**Sgms2 Phosphatidylcholine:ceramide cholinephosphotransferase 2 in Mus musculus**

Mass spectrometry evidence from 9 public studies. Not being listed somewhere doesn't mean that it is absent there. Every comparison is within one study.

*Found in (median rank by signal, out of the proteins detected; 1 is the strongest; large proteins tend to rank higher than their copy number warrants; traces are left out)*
- Hepa 1-6 cells  #2400 of 6100 (2 studies, 1700 to 3100)
- hepatoma cells  #4100 of 8600 (1 study)

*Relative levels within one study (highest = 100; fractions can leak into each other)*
- fractions of 4T1 cells: motile vesicles 100, small extracellular vesicles 89, blebbisomes 47, 2800 g pellet 27, down to large extracellular vesicles 14

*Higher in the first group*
- mouse EPP2 pancreatic cancer cells with doxycycline-induced Cas9; 50 nM rapamycin (40 h) vs DMSO in Ctu1 knockout cells: 1.5-fold (n=5)
- cultured primary mouse mast cells; IL-4 vs untreated: 1.6-fold (n=4)
- cultured primary mouse mast cells; IgE and IL-4 vs untreated: 1.5-fold (n=4)
- striatum of 30-week-old male mice; PolgA mtDNA mutator vs wild type, both sedentary: 2.3-fold (n=4)

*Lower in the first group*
- FACS-sorted blood progenitor cells from mice; GATA-2 -77 enhancer mutant vs wild type: 2.4-fold (n=3)

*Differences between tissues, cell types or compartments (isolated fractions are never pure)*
- extracellular vesicles from mouse 4T1 breast cancer cells; MoVes vs large EVs: 5.8-fold higher (n=3)

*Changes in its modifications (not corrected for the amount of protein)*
- Y24 phosphotyrosine (Q9D4B1): mouse NMuMG mammary epithelial cells stably expressing the indicated construct; Fgfr2 lacking exon 18 vs full-length Fgfr2: 1.5-fold lower (n=3)